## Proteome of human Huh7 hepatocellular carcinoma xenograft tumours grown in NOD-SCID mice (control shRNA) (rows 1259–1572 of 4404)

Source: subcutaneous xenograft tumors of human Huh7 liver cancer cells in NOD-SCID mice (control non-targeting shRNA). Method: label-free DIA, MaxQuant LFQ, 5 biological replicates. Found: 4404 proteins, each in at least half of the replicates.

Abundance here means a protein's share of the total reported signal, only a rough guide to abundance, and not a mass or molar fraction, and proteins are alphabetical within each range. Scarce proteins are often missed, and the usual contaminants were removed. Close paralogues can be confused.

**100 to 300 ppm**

| gene name | description |
| --- | --- |
| ACBD3 | Golgi resident protein GCP60 |
| ADAR | Double-stranded RNA-specific adenosine deaminase |
| ADI1 | Acireductone dioxygenase |
| ADISSP | Adipose-secreted signaling protein |
| ADRM1 | Proteasomal ubiquitin receptor ADRM1 |
| AFP | Alpha-fetoprotein |
| AKAP8 | A-kinase anchor protein 8 |
| ANXA4 | Annexin A4 |
| AP2M1 | AP-2 complex subunit mu |
| AP2S1 | AP-2 complex subunit sigma |
| APEH | Acylamino-acid-releasing enzyme |
| APPL1 | DCC-interacting protein 13-alpha |
| ARL1 | ADP-ribosylation factor-like protein 1 |
| ARL3 | ADP-ribosylation factor-like protein 3 |
| ATL3 | Atlastin-3 |
| ATP6V0A1 | V-type proton ATPase 116 kDa subunit a 1 |
| ATP6V1G1 | V-type proton ATPase subunit G 1 |
| BCAS2 | Pre-mRNA-splicing factor SPF27 |
| BOP1 | Ribosome biogenesis protein BOP1 |
| BPNT1 | 3'(2'),5'-bisphosphate nucleotidase 1 |
| CADM1 | Cell adhesion molecule 1 |
| CAVIN1 | Caveolae-associated protein 1 |
| CBX5 | Chromobox protein homolog 5 |
| CCDC47 | PAT complex subunit CCDC47 |
| CDC42BPA | Serine/threonine-protein kinase MRCK alpha |
| CDC5L | Cell division cycle 5-like protein |
| COA6 | Cytochrome c oxidase assembly factor 6 homolog |
| COL18A1 | Collagen alpha-1(XVIII) chain |
| COPS5 | COP9 signalosome complex subunit 5 |
| CORO1B | Coronin-1B |
| COX17 | Cytochrome c oxidase copper chaperone |
| CPSF7 | Cleavage and polyadenylation specificity factor subunit 7 |
| CRTAP | Cartilage-associated protein |
| CRYZ | Quinone oxidoreductase |
| CSRP2 | Cysteine and glycine-rich protein 2 |
| CSTF3 | Cleavage stimulation factor subunit 3 |
| CTH | Cystathionine gamma-lyase |
| CTNNA1 | Catenin alpha-1 |
| CUL4B | Cullin-4B |
| CZIB | CXXC motif containing zinc binding protein |
| DBNL | Drebrin-like protein |
| DDX19A | ATP-dependent RNA helicase DDX19A |
| DDX46 | Probable ATP-dependent RNA helicase DDX46 |
| DECR1 | 2,4-dienoyl-CoA reductase [(3E)-enoyl-CoA-producing], mitochondrial |
| DENR | Density-regulated protein |
| DHX30 | ATP-dependent RNA helicase DHX30 |
| DIS3 | Exosome complex exonuclease RRP44 |
| DLAT | Dihydrolipoyllysine-residue acetyltransferase component of pyruvate dehydrogenase complex, mitochondrial |
| DNAJB11 | DnaJ homolog subfamily B member 11 |
| DNAJC11 | DnaJ homolog subfamily C member 11 |
| DNAJC7 | DnaJ homolog subfamily C member 7 |
| DNM1L | Dynamin-1-like protein |
| DPP3 | Dipeptidyl peptidase 3 |
| DR1 | Protein Dr1 |
| DYNC1I2 | Cytoplasmic dynein 1 intermediate chain 2 |
| EIF4A2 | Eukaryotic initiation factor 4A-II |
| ELAC2 | Zinc phosphodiesterase ELAC protein 2 |
| ENOPH1 | Enolase-phosphatase E1 |
| EXOSC4 | Exosome complex component RRP41 |
| FANCI | Fanconi anemia group I protein |
| FBLN1 | Fibulin-1 |
| FBN2 | Fibrillin-2 |
| FIS1 | Mitochondrial fission 1 protein |
| FKBP10 | Peptidyl-prolyl cis-trans isomerase FKBP10 |
| FXR1 | RNA-binding protein FXR1 |
| GABARAPL2 | Gamma-aminobutyric acid receptor-associated protein-like 2 |
| GAR1 | H/ACA ribonucleoprotein complex subunit 1 |
| GID8 | Glucose-induced degradation protein 8 homolog |
| GLRX5 | Glutaredoxin-related protein 5, mitochondrial |
| GLS | Glutaminase kidney isoform, mitochondrial |
| GNPDA1 | Glucosamine-6-phosphate deaminase 1 |
| GNPNAT1 | Glucosamine 6-phosphate N-acetyltransferase |
| GPX4 | Phospholipid hydroperoxide glutathione peroxidase GPX4 |
| GRB2 | Growth factor receptor-bound protein 2 |
| GSTK1 | Glutathione S-transferase kappa 1 |
| GSTM2 | Glutathione S-transferase Mu 2 |
| HDAC6 | Protein deacetylase HDAC6 |
| HIBADH | 3-hydroxyisobutyrate dehydrogenase, mitochondrial |
| HIGD2A | HIG1 domain family member 2A, mitochondrial |
| HLA-C | HLA class I histocompatibility antigen, C alpha chain |
| HMBS | Porphobilinogen deaminase |
| HMGA2 | High mobility group protein HMGI-C |
| HMOX2 | Heme oxygenase 2 |
| HPX | Hemopexin |
| HSD17B12 | Very-long-chain 3-oxoacyl-CoA reductase |
| HSDL2 | Hydroxysteroid dehydrogenase-like protein 2 |
| HTATSF1 | 17S U2 SnRNP complex component HTATSF1 |
| IDH3B | Isocitrate dehydrogenase [NAD] subunit beta, mitochondrial |
| IFT25 | Intraflagellar transport protein 25 homolog |
| IGF2BP3 | Insulin-like growth factor 2 mRNA-binding protein 3 |
| INTS1 | Integrator complex subunit 1 |
| LAMC1 | Laminin subunit gamma-1 |
| LBR | Delta(14)-sterol reductase LBR |
| LGALS3BP | Galectin-3-binding protein |
| LIN7C | Protein lin-7 homolog C |
| LMAN1 | Protein ERGIC-53 |
| LONP1 | Lon protease homolog, mitochondrial |
| LSM12 | Protein LSM12 |
| LSM14A | Protein LSM14 homolog A |
| MAD2L1 | Mitotic spindle assembly checkpoint protein MAD2A |
| METAP1 | Methionine aminopeptidase 1 |
| MMAB | Corrinoid adenosyltransferase MMAB |
| MRPL39 | Large ribosomal subunit protein mL39 |
| MRPS22 | Small ribosomal subunit protein mS22 |
| MRPS6 | Small ribosomal subunit protein bS6m |
| MRTO4 | mRNA turnover protein 4 homolog |
| MSH2 | DNA mismatch repair protein Msh2 |
| MT-ATP8 | ATP synthase F(0) complex subunit 8 |
| MYL3 | Myosin light chain 3 |
| NAPA | Alpha-soluble NSF attachment protein |
| NDUFA13 | NADH dehydrogenase [ubiquinone] 1 alpha subcomplex subunit 13 |
| NDUFA6 | NADH dehydrogenase [ubiquinone] 1 alpha subcomplex subunit 6 |
| NDUFAF4 | NADH dehydrogenase [ubiquinone] 1 alpha subcomplex assembly factor 4 |
| NDUFB10 | NADH dehydrogenase [ubiquinone] 1 beta subcomplex subunit 10 |
| NDUFV1 | NADH dehydrogenase [ubiquinone] flavoprotein 1, mitochondrial |
| NENF | Neudesin |
| NHERF1 | Na(+)/H(+) exchange regulatory cofactor NHE-RF1 |
| NID1 | Nidogen-1 |
| NIP7 | 60S ribosome subunit biogenesis protein NIP7 homolog |
| NOMO2/NOMO3 | BOS complex subunit NOMO2 |
| NOP2 | 28S rRNA (cytosine(4447)-C(5))-methyltransferase |
| NPC2 | NPC intracellular cholesterol transporter 2 |
| NSUN2 | RNA cytosine C(5)-methyltransferase NSUN2 |
| NTPCR | Cancer-related nucleoside-triphosphatase |
| NUMA1 | Nuclear mitotic apparatus protein 1 |
| NUP153 | Nuclear pore complex protein Nup153 |
| NUP155 | Nuclear pore complex protein Nup155 |
| NUP210 | Nuclear pore membrane glycoprotein 210 |
| NUP43 | Nucleoporin Nup43 |
| NXN | Nucleoredoxin |
| OGDH | 2-oxoglutarate dehydrogenase complex component E1 |
| OXSR1 | Serine/threonine-protein kinase OSR1 |
| PACSIN2 | Protein kinase C and casein kinase substrate in neurons protein 2 |
| PAFAH1B1 | Platelet-activating factor acetylhydrolase IB subunit beta |
| PDCD4 | Programmed cell death protein 4 |
| PEA15 | Astrocytic phosphoprotein PEA-15 |
| PFDN4 | Prefoldin subunit 4 |
| PGAM5 | Serine/threonine-protein phosphatase PGAM5, mitochondrial |
| PHF5A | PHD finger-like domain-containing protein 5A |
| PHF6 | PHD finger protein 6 |
| PITPNA | Phosphatidylinositol transfer protein alpha isoform |
| PLIN3 | Perilipin-3 |
| PM20D2 | Xaa-Arg dipeptidase |
| PNO1 | RNA-binding protein PNO1 |
| PNPO | Pyridoxine-5'-phosphate oxidase |
| PPAT | Amidophosphoribosyltransferase |
| PPIE | Peptidyl-prolyl cis-trans isomerase E |
| PPP1R2/PPP1R2B | Protein phosphatase inhibitor 2 |
| PPP5C | Serine/threonine-protein phosphatase 5 |
| PQBP1 | Polyglutamine-binding protein 1 |
| PRPF31 | U4/U6 small nuclear ribonucleoprotein Prp31 |
| PRPF6 | Pre-mRNA-processing factor 6 |
| PSMG2 | Proteasome assembly chaperone 2 |
| PUM3 | Pumilio homolog 3 |
| PYGM | Glycogen phosphorylase, muscle form |
| RAB21 | Ras-related protein Rab-21 |
| RAE1 | mRNA export factor RAE1 |
| RBP1 | Retinol-binding protein 1 |
| RCN3 | Reticulocalbin-3 |
| RO60 | RNA-binding protein RO60 |
| RPE | Ribulose-phosphate 3-epimerase |
| RRP9 | U3 small nucleolar RNA-interacting protein 2 |
| SCAMP1 | Secretory carrier-associated membrane protein 1 |
| SCAMP2 | Secretory carrier-associated membrane protein 2 |
| SCO1 | Protein SCO1 homolog, mitochondrial |
| SCOC | Short coiled-coil protein |
| SEC22B | Vesicle-trafficking protein SEC22b |
| SF3A2 | Splicing factor 3A subunit 2 |
| SKIC8 | Superkiller complex protein 8 |
| SMC1A | Structural maintenance of chromosomes protein 1A |
| SMC2 | Structural maintenance of chromosomes protein 2 |
| SMC4 | Structural maintenance of chromosomes protein 4 |
| SNX3 | Sorting nexin-3 |
| SNX6 | Sorting nexin-6 |
| SPAG7 | Sperm-associated antigen 7 |
| SRP54 | Signal recognition particle subunit SRP54 |
| SRRM2 | Serine/arginine repetitive matrix protein 2 |
| SRSF11 | Serine/arginine-rich splicing factor 11 |
| STT3B | Dolichyl-diphosphooligosaccharide--protein glycosyltransferase subunit STT3B |
| STUB1 | E3 ubiquitin-protein ligase CHIP |
| SYAP1 | Synapse-associated protein 1 |
| TBCB | Tubulin-folding cofactor B |
| TIMM9 | Mitochondrial import inner membrane translocase subunit Tim9 |
| TIPRL | TIP41-like protein |
| TMED5 | Transmembrane emp24 domain-containing protein 5 |
| TMEM205 | Transmembrane protein 205 |
| TMEM43 | Transmembrane protein 43 |
| TMTC3 | Protein O-mannosyl-transferase TMTC3 |
| TOP2B | DNA topoisomerase 2-beta |
| TRIR | Telomerase RNA component interacting RNase |
| TRMT10C | tRNA methyltransferase 10 homolog C |
| TRMT112 | Multifunctional methyltransferase subunit TRM112-like protein |
| TWF2 | Twinfilin-2 |
| TXNDC12 | Thioredoxin domain-containing protein 12 |
| UBA5 | Ubiquitin-like modifier-activating enzyme 5 |
| UBQLN2 | Ubiquilin-2 |
| UFC1 | Ubiquitin-fold modifier-conjugating enzyme 1 |
| UGP2 | UTP--glucose-1-phosphate uridylyltransferase |
| UHRF1 | E3 ubiquitin-protein ligase UHRF1 |
| UMPS | Uridine 5'-monophosphate synthase |
| UROD | Uroporphyrinogen decarboxylase |
| USO1 | General vesicular transport factor p115 |
| USP14 | Ubiquitin carboxyl-terminal hydrolase 14 |
| USP7 | Ubiquitin carboxyl-terminal hydrolase 7 |
| VCAN | Versican core protein |
| VRK1 | Serine/threonine-protein kinase VRK1 |
| WDR18 | WD repeat-containing protein 18 |
| XPNPEP1 | Xaa-Pro aminopeptidase 1 |
| ZYX | Zyxin |

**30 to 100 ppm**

| gene | protein name |
| --- | --- |
| ABHD10 | Palmitoyl-protein thioesterase ABHD10, mitochondrial |
| AIP | AH receptor-interacting protein |
| AKAP12 | A-kinase anchor protein 12 |
| ARF5 | ADP-ribosylation factor 5 |
| ARPC1B | Actin-related protein 2/3 complex subunit 1B |
| BACC1 | BPTF-associated chromatin complex component 1 |
| BAZ1B | Tyrosine-protein kinase BAZ1B |
| CAPN1 | Calpain-1 catalytic subunit |
| CARM1 | Histone-arginine methyltransferase CARM1 |
| CCAR1 | Cell division cycle and apoptosis regulator protein 1 |
| CCDC51 | Mitochondrial potassium channel |
| CD99 | CD99 antigen |
| CHCHD4 | Mitochondrial intermembrane space import and assembly protein 40 |
| CHMP1A | Charged multivesicular body protein 1a |
| COPS2 | COP9 signalosome complex subunit 2 |
| COPS6 | COP9 signalosome complex subunit 6 |
| CTBP2 | C-terminal-binding protein 2 |
| CWC15 | Spliceosome-associated protein CWC15 homolog |
| DDX47 | Probable ATP-dependent RNA helicase DDX47 |
| DNAJC9 | DnaJ homolog subfamily C member 9 |
| DSP | Desmoplakin |
| DTD1 | D-aminoacyl-tRNA deacylase 1 |
| EBNA1BP2 | Probable rRNA-processing protein EBP2 |
| FAH | Fumarylacetoacetase |
| FDX1 | Adrenodoxin, mitochondrial |
| FKBP5 | Peptidyl-prolyl cis-trans isomerase FKBP5 |
| FLNC | Filamin-C |
| FTH1 | Ferritin heavy chain |
| GET3 | ATPase GET3 |
| GFPT1 | Glutamine--fructose-6-phosphate aminotransferase [isomerizing] 1 |
| GNAI3 | Guanine nucleotide-binding protein G(i) subunit alpha-3 |
| GPC3 | Glypican-3 |
| GPD2 | Glycerol-3-phosphate dehydrogenase, mitochondrial |
| HEBP2 | Heme-binding protein 2 |
| HK1 | Hexokinase-1 |
| HSBP1 | Heat shock factor-binding protein 1 |
| HSPA4L | Heat shock 70 kDa protein 4L |
| ITPA | Inosine triphosphate pyrophosphatase |
| KGD4 | Alpha-ketoglutarate dehydrogenase component 4 |
| LRRFIP1 | Leucine-rich repeat flightless-interacting protein 1 |
| LYPLA1 | Acyl-protein thioesterase 1 |
| MAPK3 | Mitogen-activated protein kinase 3 |
| MDK | Midkine |
| MRI1 | Methylthioribose-1-phosphate isomerase |
| MRPS17 | Small ribosomal subunit protein uS17m |
| MRPS35 | Small ribosomal subunit protein mS35 |
| MSH6 | DNA mismatch repair protein Msh6 |
| MTHFD1L | Monofunctional C1-tetrahydrofolate synthase, mitochondrial |
| MTOR | Serine/threonine-protein kinase mTOR |
| NAE1 | NEDD8-activating enzyme E1 regulatory subunit |
| NDUFA10 | NADH dehydrogenase [ubiquinone] 1 alpha subcomplex subunit 10, mitochondrial |
| NDUFA9 | NADH dehydrogenase [ubiquinone] 1 alpha subcomplex subunit 9, mitochondrial |
| NDUFS2 | NADH dehydrogenase [ubiquinone] iron-sulfur protein 2, mitochondrial |
| NDUFS6 | NADH dehydrogenase [ubiquinone] iron-sulfur protein 6, mitochondrial |
| NIFK | MKI67 FHA domain-interacting nucleolar phosphoprotein |
| NPLOC4 | Nuclear protein localization protein 4 homolog |
| NUCB1 | Nucleobindin-1 |
| PAK1IP1 | p21-activated protein kinase-interacting protein 1 |
| PAPSS1 | Bifunctional 3'-phosphoadenosine 5'-phosphosulfate synthase 1 |
| PDCD6 | Programmed cell death protein 6 |
| PDE12 | 2',5'-phosphodiesterase 12 |
| PFDN1 | Prefoldin subunit 1 |
| PGM2 | Phosphopentomutase |
| POLE4 | DNA polymerase epsilon subunit 4 |
| PPID | Peptidyl-prolyl cis-trans isomerase D |
| PPP1R8 | Nuclear inhibitor of protein phosphatase 1 |
| PRPS2 | Ribose-phosphate pyrophosphokinase 2 |
| PTGES2 | Prostaglandin E synthase 2 |
| PWP1 | Periodic tryptophan protein 1 homolog |
| PYM1 | Partner of Y14 and mago |
| QKI | KH domain-containing RNA-binding protein QKI |
| RAB8A | Ras-related protein Rab-8A |
| RADX | RPA-related protein RADX |
| RALA | Ras-related protein Ral-A |
| RANBP2 | E3 SUMO-protein ligase RanBP2 |
| RNPEP | Aminopeptidase B |
| RPRD1A | Regulation of nuclear pre-mRNA domain-containing protein 1A |
| RRS1 | Ribosome biogenesis regulatory protein homolog |
| SBDS | Ribosome maturation protein SBDS |
| SEC16A | Protein transport protein Sec16A |
| SELENOH | Selenoprotein H |
| SLC25A13 | Electrogenic aspartate/glutamate antiporter SLC25A13, mitochondrial |
| SPCS1 | Signal peptidase complex subunit 1 |
| SPCS3 | Signal peptidase complex subunit 3 |
| SRP68 | Signal recognition particle subunit SRP68 |
| STAT1 | Signal transducer and activator of transcription 1-alpha/beta |
| SUCLA2 | Succinate--CoA ligase [ADP-forming] subunit beta, mitochondrial |
| TBCE | Tubulin-specific chaperone E |
| TIA1 | Cytotoxic granule associated RNA binding protein TIA1 |
| TM9SF3 | Transmembrane 9 superfamily member 3 |
| TMA16 | Translation machinery-associated protein 16 |
| TRMT2A | tRNA (uracil-5-)-methyltransferase homolog A |
| TTC1 | Tetratricopeptide repeat protein 1 |
| TWF1 | Twinfilin-1 |
| UBE2A | Ubiquitin-conjugating enzyme E2 A |
| UBE2O | (E3-independent) E2 ubiquitin-conjugating enzyme |
| UGGT1 | UDP-glucose:glycoprotein glucosyltransferase 1 |
| UPF1 | Regulator of nonsense transcripts 1 |
| UQCRQ | Cytochrome b-c1 complex subunit 8 |
| URB1 | Nucleolar pre-ribosomal-associated protein 1 |
| USP39 | Ubiquitin carboxyl-terminal hydrolase 39 |
| WDR36 | WD repeat-containing protein 36 |
| WDR43 | WD repeat-containing protein 43 |
| XPOT | Exportin-T |
| ZC3HAV1 | Zinc finger CCCH-type antiviral protein 1 |